== fabF (3-oxoacyl-[acyl-carrier-protein] synthase 2), Clostridioides difficile ==

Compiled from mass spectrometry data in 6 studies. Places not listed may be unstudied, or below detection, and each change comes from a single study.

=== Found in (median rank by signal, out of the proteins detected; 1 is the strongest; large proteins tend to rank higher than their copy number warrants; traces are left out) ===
* cultured cells — no. 180 of 1600 (3 studies, 150 to 200)
* cultured cells (Clostridioides difficile with Agathobacter rectalis) — no. 210 of 1700 (1 study)
* spores — no. 480 of 1100 (1 study)

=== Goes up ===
* spores vs vegetative cells, in spores of Clostridioides difficile 630 vs vegetative cells of Clostridioides difficile 630 grown in culture: 2x (n=3)

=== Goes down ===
* co-culture with Bifidobacterium longum (separated by transwell membrane, 10 h) vs monoculture, in Clostridioides difficile ATCC 9689 cells grown in RCM medium in a transwell bottom chamber: 2x (n=4)